BT_3858 Alpha-1,2-mannosidase in Bacteroides thetaiotaomicron [Q8A113]

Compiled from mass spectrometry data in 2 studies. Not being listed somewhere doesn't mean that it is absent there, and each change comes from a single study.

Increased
Bacteroides thetaiotaomicron VPI-5482 cultures in minimal medium | yeast protein vs glucose as sole carbon source | quantified only in Yeast protein (n=3)
whole cells of Bacteroides thetaiotaomicron VPI-5482 | rokA deletion in ppGpp0 background vs ppGpp0 alone | 1.5× (n=6)

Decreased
Bacteroides thetaiotaomicron VPI-5482 cultures in minimal medium | egg-white protein vs yeast protein as sole carbon source | quantified only in Yeast protein (n=4)